# Homo sapiens F-box/LRR-repeat protein 7 (FBXL7)

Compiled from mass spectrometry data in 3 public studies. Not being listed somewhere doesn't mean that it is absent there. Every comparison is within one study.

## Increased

• H9 human embryonic stem cells differentiating into induced neurons by NGN2 induction; day 1 vs day 0 of neuronal differentiation: 1.7x (n=2)
• H9 human embryonic stem cells differentiating into induced neurons by NGN2 induction; day 2 vs day 0 of neuronal differentiation: 2.5x (n=2)
• H9 human embryonic stem cells differentiating into induced neurons by NGN2 induction; day 4 vs day 0 of neuronal differentiation: 3.1x (n=2)
• H9 human embryonic stem cells differentiating into induced neurons by NGN2 induction; day 6 vs day 0 of neuronal differentiation: 3.5x (n=2); this study has 3 more such comparisons
• human KOLF2.1J iPSCs differentiated into neurons in culture; day 3 of neuronal differentiation vs undifferentiated iPSCs: quantified only in day 3 (n=5)
• human KOLF2.1J iPSCs differentiated into neurons in culture; day 7 of neuronal differentiation vs undifferentiated iPSCs: quantified only in day 7 (n=5)
• human KOLF2.1J iPSCs differentiated into neurons in culture; day 10 of neuronal differentiation vs undifferentiated iPSCs: quantified only in day 10 (n=5)

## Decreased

• proliferative early-passage human IMR90 lung fibroblasts; DMAG-17 (3 days) vs untreated: quantified only in untreated (n=3)